PSMB7 – Proteasome subunit beta type-7, Bos taurus

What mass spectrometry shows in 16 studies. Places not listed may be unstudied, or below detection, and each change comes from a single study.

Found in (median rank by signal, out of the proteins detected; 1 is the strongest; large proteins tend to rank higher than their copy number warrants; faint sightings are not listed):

• submandibular gland; rank 540 of 3100 (1 study)
• liver; rank 310 of 720 (1 study)
• MDBK cells (Bos taurus with Caprine alphaherpesvirus 1); rank 890 of 3100 (1 study)
• sperm; rank 660 of 1700 (3 studies, 580 to 680)
• MDBK cells; rank 890 of 3100 (1 study)
• cumulus cells; rank 800 of 2100 (1 study)
• anterior pituitary; rank 1100 of 3800 (1 study)
• granulosa cells; rank 1400 of 4100 (1 study)
• kidney; rank 1600 of 5200 (1 study)
• blastocyst; rank 1100 of 2300 (1 study)
• rumen epithelium; rank 1400 of 3000 (1 study)
• testis; rank 2100 of 4400 (1 study)
• arcuate nucleus; rank 3000 of 4300 (1 study)

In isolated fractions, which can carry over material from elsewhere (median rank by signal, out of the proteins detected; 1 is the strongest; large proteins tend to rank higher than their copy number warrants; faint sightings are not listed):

• lens cortex, insoluble fraction; rank 240 of 800 (1 study)

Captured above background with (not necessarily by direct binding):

• anti-PA200 pull-down vs OX8 control antibody pull-down [immunoprecipitates from bovine testis]: 20x (n=4)
• MCP21 (anti-alpha2) pull-down vs OX8 control antibody pull-down [immunoprecipitates from bovine testis]: 130x (n=4)
• anti-alpha4s pull-down vs OX8 control antibody pull-down [immunoprecipitates from bovine testis]: 52x (n=4)

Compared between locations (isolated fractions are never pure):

• outer cortex region 1 vs outer cortex region 2 [insoluble fraction of lens cortex fiber cells from bovine lenses]: 1.8x lower (n=4)
• outer cortex region 2 vs inner cortex [insoluble fraction of lens cortex fiber cells from bovine lenses]: 1.5x lower (n=4)